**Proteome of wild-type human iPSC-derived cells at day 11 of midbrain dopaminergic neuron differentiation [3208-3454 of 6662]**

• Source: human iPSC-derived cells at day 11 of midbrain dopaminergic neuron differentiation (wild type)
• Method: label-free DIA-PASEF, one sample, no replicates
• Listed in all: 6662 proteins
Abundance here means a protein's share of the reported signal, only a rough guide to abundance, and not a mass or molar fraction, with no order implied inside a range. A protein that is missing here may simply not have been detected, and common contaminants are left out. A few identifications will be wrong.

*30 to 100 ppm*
gene,accession,protein
AAK1,Q2M2I8,AP2-associated protein kinase 1
AAMP,Q13685,Angio-associated migratory cell protein
ABCF3,Q9NUQ8,ATP-binding cassette sub-family F member 3
ACOT1,Q86TX2,Acyl-coenzyme A thioesterase 1
ACOX1,Q15067,Peroxisomal acyl-coenzyme A oxidase 1
AFG2B,Q9BVQ7,ATPase family gene 2 protein homolog B
AIP,O00170,AH receptor-interacting protein
ALG2,Q9H553,"Alpha-1,3/1,6-mannosyltransferase ALG2"
ANK3,Q12955,Ankyrin-3
ANKRD28,O15084,Serine/threonine-protein phosphatase 6 regulatory ankyrin repeat subunit A
APPL1,Q9UKG1,DCC-interacting protein 13-alpha
ARHGAP17,Q68EM7,Rho GTPase-activating protein 17
ARHGEF7,Q14155,Rho guanine nucleotide exchange factor 7
ARSB,P15848,Arylsulfatase B
AS3MT,Q9HBK9,Arsenite methyltransferase
ASAP1,Q9ULH1,"Arf-GAP with SH3 domain, ANK repeat and PH domain-containing protein 1"
ASL,P04424,Argininosuccinate lyase
ATG4B,Q9Y4P1,Cysteine protease ATG4B
ATP6V1F,Q16864,V-type proton ATPase subunit F
ATXN7L3B,Q96GX2,Ataxin-7-like protein 3B
BBS7,Q8IWZ6,BBSome complex member BBS7
BLOC1S1,P78537,Biogenesis of lysosome-related organelles complex 1 subunit 1
BMS1,Q14692,Ribosome biogenesis protein BMS1 homolog
BPNT2,Q9NX62,"Golgi-resident adenosine 3',5'-bisphosphate 3'-phosphatase"
BRAT1,Q6PJG6,Integrator complex assembly factor BRAT1
C11orf54,Q9H0W9,Ester hydrolase C11orf54
C11orf68,Q9H3H3,UPF0696 protein C11orf68
CAB39,Q9Y376,Calcium-binding protein 39
CACUL1,Q86Y37,CDK2-associated and cullin domain-containing protein 1
CCDC127,Q96BQ5,Coiled-coil domain-containing protein 127
CCDC134,Q9H6E4,Coiled-coil domain-containing protein 134
CCDC93,Q567U6,Coiled-coil domain-containing protein 93
CDC23,Q9UJX2,Cell division cycle protein 23 homolog
CDK6,Q00534,Cyclin-dependent kinase 6
CDK9,P50750,Cyclin-dependent kinase 9
CELSR2,Q9HCU4,Cadherin EGF LAG seven-pass G-type receptor 2
CEP131,Q9UPN4,Centrosomal protein of 131 kDa
CEP43,O95684,Centrosomal protein 43
CEP85,Q6P2H3,Centrosomal protein of 85 kDa
CGGBP1,Q9UFW8,CGG triplet repeat-binding protein 1
CLPTM1,O96005,Putative lipid scramblase CLPTM1
CNOT10,Q9H9A5,CCR4-NOT transcription complex subunit 10
COG7,P83436,Conserved oligomeric Golgi complex subunit 7
COLGALT1,Q8NBJ5,Procollagen galactosyltransferase 1
COMMD3,Q9UBI1,COMM domain-containing protein 3
CREBBP,Q92793,CREB-binding protein
CTCF,P49711,Transcriptional repressor CTCF
CTR9,Q6PD62,RNA polymerase-associated protein CTR9 homolog
CYC1,P08574,"Cytochrome c1, heme protein, mitochondrial"
DCAF13,Q9NV06,DDB1- and CUL4-associated factor 13
DCUN1D5,Q9BTE7,DCN1-like protein 5
DDX39A,O00148,ATP-dependent RNA helicase DDX39A
DHPS,P49366,Deoxyhypusine synthase
DIAPH1,O60610,Protein diaphanous homolog 1
DNAJA3,Q96EY1,"DnaJ homolog subfamily A member 3, mitochondrial"
DNAL1,Q4LDG9,Dynein axonemal light chain 1
DPH6,Q7L8W6,Diphthine--ammonia ligase
EFEMP1,Q12805,EGF-containing fibulin-like extracellular matrix protein 1
EGLN1,Q9GZT9,Egl nine homolog 1
EIF2B4,Q9UI10,Translation initiation factor eIF2B subunit delta
EIF4EBP1,Q13541,Eukaryotic translation initiation factor 4E-binding protein 1
EIF4EBP2,Q13542,Eukaryotic translation initiation factor 4E-binding protein 2
EMC1,Q8N766,ER membrane protein complex subunit 1
EPCAM,P16422,Epithelial cell adhesion molecule
EPS15,P42566,Epidermal growth factor receptor substrate 15
ERI3,O43414,ERI1 exoribonuclease 3
EXOC3,O60645,Exocyst complex component 3
EXOSC3,Q9NQT5,Exosome complex component RRP40
F8A1,P23610,40-kDa huntingtin-associated protein
FAM98A,Q8NCA5,Protein FAM98A
FASTKD5,Q7L8L6,"FAST kinase domain-containing protein 5, mitochondrial"
FBXO30,Q8TB52,F-box only protein 30
GALNT1,Q10472,Polypeptide N-acetylgalactosaminyltransferase 1
GCC1,Q96CN9,GRIP and coiled-coil domain-containing protein 1
GDAP2,Q9NXN4,Ganglioside-induced differentiation-associated protein 2
GGPS1,O95749,Geranylgeranyl pyrophosphate synthase
GINS1,Q14691,DNA replication complex GINS protein PSF1
GINS2,Q9Y248,DNA replication complex GINS protein PSF2
GJA1,P17302,Gap junction alpha-1 protein
GMDS,O60547,"GDP-mannose 4,6 dehydratase"
GNG12,Q9UBI6,Guanine nucleotide-binding protein G(I)/G(S)/G(O) subunit gamma-12
GNL2,Q13823,Nucleolar GTP-binding protein 2
GPAT4,Q86UL3,Glycerol-3-phosphate acyltransferase 4
GSTZ1,O43708,Maleylacetoacetate isomerase
GTF2A1,P52655,Transcription initiation factor IIA subunit 1
GTF2B,Q00403,Transcription initiation factor IIB
GTF3C2,Q8WUA4,General transcription factor 3C polypeptide 2
HDHD5,Q9BXW7,Haloacid dehalogenase-like hydrolase domain-containing 5
HEATR1,Q9H583,HEAT repeat-containing protein 1
HEATR3,Q7Z4Q2,HEAT repeat-containing protein 3
HEBP1,Q9NRV9,Heme-binding protein 1
HERC4,Q5GLZ8,Probable E3 ubiquitin-protein ligase HERC4
HEXIM1,O94992,Protein HEXIM1
HMBS,P08397,Porphobilinogen deaminase
HMCES,Q96FZ2,Abasic site processing protein HMCES
HSF1,Q00613,Heat shock factor protein 1
IFT140,Q96RY7,Intraflagellar transport protein 140 homolog
IFT22,Q9H7X7,Intraflagellar transport protein 22 homolog
INTS13,Q9NVM9,Integrator complex subunit 13
IPO8,O15397,Importin-8
IRF3,Q14653,Interferon regulatory factor 3
ITFG2,Q969R8,KICSTOR complex protein ITFG2
KAT7,O95251,Histone acetyltransferase KAT7
KDM5C,P41229,Lysine-specific demethylase 5C
KIAA1671,Q9BY89,Uncharacterized protein KIAA1671
KIAA2013,Q8IYS2,Uncharacterized protein KIAA2013
LARP4,Q71RC2,La-related protein 4
LARP4B,Q92615,La-related protein 4B
LGALS3BP,Q08380,Galectin-3-binding protein
LIG1,P18858,DNA ligase 1
LRRFIP1,Q32MZ4,Leucine-rich repeat flightless-interacting protein 1
MAN1B1,Q9UKM7,"Endoplasmic reticulum mannosyl-oligosaccharide 1,2-alpha-mannosidase"
MARK2,Q7KZI7,Serine/threonine-protein kinase MARK2
MARK3,P27448,MAP/microtubule affinity-regulating kinase 3
MAST3,O60307,Microtubule-associated serine/threonine-protein kinase 3
METTL26,Q96S19,Methyltransferase-like 26
METTL2B,Q6P1Q9,tRNA N(3)-cytidine methyltransferase METTL2B
Mgu,P10746,Uroporphyrinogen-III synthase
MIA3,Q5JRA6,Transport and Golgi organization protein 1 homolog
MMS19,Q96T76,MMS19 nucleotide excision repair protein homolog
MMTAG2,Q9BU76,Multiple myeloma tumor-associated protein 2
MORF4L1,Q9UBU8,Mortality factor 4-like protein 1
MRPL11,Q9Y3B7,Large ribosomal subunit protein uL11m
MRPL17,Q9NRX2,Large ribosomal subunit protein bL17m
MRPL19,P49406,Large ribosomal subunit protein bL19m
MRPL22,Q9NWU5,Large ribosomal subunit protein uL22m
MRPL45,Q9BRJ2,Large ribosomal subunit protein mL45
MRPL47,Q9HD33,Large ribosomal subunit protein uL29m
MRPS12,O15235,Small ribosomal subunit protein uS12m
MRPS27,Q92552,Small ribosomal subunit protein mS27
MTF2,Q9Y483,Metal-response element-binding transcription factor 2
NDUFA10,O95299,"NADH dehydrogenase [ubiquinone] 1 alpha subcomplex subunit 10, mitochondrial"
NDUFA13,Q9P0J0,NADH dehydrogenase [ubiquinone] 1 alpha subcomplex subunit 13
NDUFA7,O95182,NADH dehydrogenase [ubiquinone] 1 alpha subcomplex subunit 7
NDUFA9,Q16795,"NADH dehydrogenase [ubiquinone] 1 alpha subcomplex subunit 9, mitochondrial"
NDUFB7,P17568,NADH dehydrogenase [ubiquinone] 1 beta subcomplex subunit 7
NDUFS8,O00217,"NADH dehydrogenase [ubiquinone] iron-sulfur protein 8, mitochondrial"
NELFA,Q9H3P2,Negative elongation factor A
NEMF,O60524,Ribosome quality control complex subunit NEMF
NFKB1,P19838,Nuclear factor NF-kappa-B p105 subunit
NIP7,Q9Y221,60S ribosome subunit biogenesis protein NIP7 homolog
NOL7,Q9UMY1,U3 small nucleolar RNA-associated protein NOL7
NOP16,Q9Y3C1,Nucleolar protein 16
NUBP2,Q9Y5Y2,Cytosolic Fe-S cluster assembly factor NUBP2
NUDT16L1,Q9BRJ7,Tudor-interacting repair regulator protein
NUP153,P49790,Nuclear pore complex protein Nup153
OGFR,Q9NZT2,Opioid growth factor receptor
OXA1L,Q15070,Mitochondrial inner membrane protein OXA1L
PAK1,Q13153,Serine/threonine-protein kinase PAK 1
PAK1IP1,Q9NWT1,p21-activated protein kinase-interacting protein 1
PARVA,Q9NVD7,Alpha-parvin
PCDH1,Q08174,Protocadherin-1
PDK3,Q15120,"[Pyruvate dehydrogenase (acetyl-transferring)] kinase isozyme 3, mitochondrial"
PDP1,Q9P0J1,"[Pyruvate dehydrogenase [acetyl-transferring]]-phosphatase 1, mitochondrial"
PHF14,O94880,PHD finger protein 14
PHF8,Q9UPP1,Histone lysine demethylase PHF8
PIAS2,O75928,E3 SUMO-protein ligase PIAS2
PICALM,Q13492,Phosphatidylinositol-binding clathrin assembly protein
PIGT,Q969N2,GPI-anchor transamidase component PIGT
PIP4K2C,Q8TBX8,Phosphatidylinositol 5-phosphate 4-kinase type-2 gamma
PIP4P1,Q86T03,"Type 1 phosphatidylinositol 4,5-bisphosphate 4-phosphatase"
PLCB3,Q01970,"1-phosphatidylinositol 4,5-bisphosphate phosphodiesterase beta-3"
PLXNB2,O15031,Plexin-B2
PNKP,Q96T60,Bifunctional polynucleotide phosphatase/kinase
PNMA1,Q8ND90,Paraneoplastic antigen Ma1
POLR2D,O15514,DNA-directed RNA polymerase II subunit RPB4
POLR2F,P61218,"DNA-directed RNA polymerases I, II, and III subunit RPABC2"
POLR2G,P62487,DNA-directed RNA polymerase II subunit RPB7
POLR2L,P62875,"DNA-directed RNA polymerases I, II, and III subunit RPABC5"
POLR3F,Q9H1D9,DNA-directed RNA polymerase III subunit RPC6
PPHLN1,Q8NEY8,Periphilin-1
PPP1R8,Q12972,Nuclear inhibitor of protein phosphatase 1
PPP2R5C,Q13362,Serine/threonine-protein phosphatase 2A 56 kDa regulatory subunit gamma isoform
PRKAA2,P54646,5'-AMP-activated protein kinase catalytic subunit alpha-2
PRPSAP1,Q14558,Phosphoribosyl pyrophosphate synthase-associated protein 1
PRR36,Q9H6K5,Proline-rich protein 36
PRSS23,O95084,Serine protease 23
PSME4,Q14997,Proteasome activator complex subunit 4
PTGR2,Q8N8N7,Prostaglandin reductase 2
PTPRZ1,P23471,Receptor-type tyrosine-protein phosphatase zeta
PWP1,Q13610,Periodic tryptophan protein 1 homolog
RAB9A,P51151,Ras-related protein Rab-9A
RABEP1,Q15276,Rab GTPase-binding effector protein 1
RAD23A,P54725,UV excision repair protein RAD23 homolog A
RAMAC,Q9BTL3,RNA guanine-N7 methyltransferase activating subunit
RBM26,Q5T8P6,RNA-binding protein 26
RBM3,P98179,RNA-binding protein 3
RDH10,Q8IZV5,Retinol dehydrogenase 10
RNASEH2A,O75792,Ribonuclease H2 subunit A
RPF2,Q9H7B2,Ribosome production factor 2 homolog
RPIA,P49247,Ribose-5-phosphate isomerase
RRP8,O43159,Ribosomal RNA-processing protein 8
SDAD1,Q9NVU7,Protein SDA1 homolog
SDC4,P31431,Syndecan-4
SEH1L,Q96EE3,Nucleoporin SEH1
SELENOO,Q9BVL4,"Protein adenylyltransferase SelO, mitochondrial"
SEMA3A,Q14563,Semaphorin-3A
SENP8,Q96LD8,Sentrin-specific protease 8
SKIC2,Q15477,Superkiller complex protein 2
SPINDOC,Q9BUA3,Spindlin interactor and repressor of chromatin-binding protein
SPON1,Q9HCB6,Spondin-1
SRA1,Q9HD15,Steroid receptor RNA activator 1
STK3,Q13188,Serine/threonine-protein kinase 3
STX18,Q9P2W9,Syntaxin-18
STX8,Q9UNK0,Syntaxin-8
SULT1C2,O00338,Sulfotransferase 1C2
SUN1,O94901,SUN domain-containing protein 1
TADA1,Q96BN2,Transcriptional adapter 1
TBC1D4,O60343,TBC1 domain family member 4
TBC1D5,Q92609,TBC1 domain family member 5
TK1,P04183,"Thymidine kinase, cytosolic"
TMEM167A,Q8TBQ9,Protein kish-A
TMEM263,Q8WUH6,Transmembrane protein 263
TMUB1,Q9BVT8,Transmembrane and ubiquitin-like domain-containing protein 1
TP53I11,O14683,Tumor protein p53-inducible protein 11
TPX2,Q9ULW0,Targeting protein for Xklp2
TRIM26,Q12899,Tripartite motif-containing protein 26
TRIM5,Q9C035,Tripartite motif-containing protein 5
TSNAX,Q99598,Translin-associated protein X
TSPYL5,Q86VY4,Testis-specific Y-encoded-like protein 5
TTC21B,Q7Z4L5,Tetratricopeptide repeat protein 21B
TUBGCP6,Q96RT7,Gamma-tubulin complex component 6
TXLNA,P40222,Alpha-taxilin
UBE2H,P62256,Ubiquitin-conjugating enzyme E2 H
UPF2,Q9HAU5,Regulator of nonsense transcripts 2
UQCRQ,O14949,Cytochrome b-c1 complex subunit 8
USP24,Q9UPU5,Ubiquitin carboxyl-terminal hydrolase 24
USP34,Q70CQ2,Ubiquitin carboxyl-terminal hydrolase 34
UTP4,Q969X6,U3 small nucleolar RNA-associated protein 4 homolog
VIPAS39,Q9H9C1,Spermatogenesis-defective protein 39 homolog
VPS13C,Q709C8,Intermembrane lipid transfer protein VPS13C
VPS51,Q9UID3,Vacuolar protein sorting-associated protein 51 homolog
WBP4,O75554,WW domain-binding protein 4
WDR11,Q9BZH6,WD repeat-containing protein 11
WDR3,Q9UNX4,WD repeat-containing protein 3
WNK2,Q9Y3S1,Serine/threonine-protein kinase WNK2
XPC,Q01831,DNA repair protein complementing XP-C cells
ZC3H14,Q6PJT7,Zinc finger CCCH domain-containing protein 14
ZC3HAV1L,Q96H79,Zinc finger CCCH-type antiviral protein 1-like
ZMPSTE24,O75844,CAAX prenyl protease 1 homolog
ZMYND11,Q15326,Zinc finger MYND domain-containing protein 11
ZNF462,Q96JM2,Zinc finger protein 462
ZNF532,Q9HCE3,Zinc finger protein 532
ZNF608,Q9ULD9,Zinc finger protein 608
ZNF768,Q9H5H4,Zinc finger protein 768
ZNF787,Q6DD87,Zinc finger protein 787
ZW10,O43264,Centromere/kinetochore protein zw10 homolog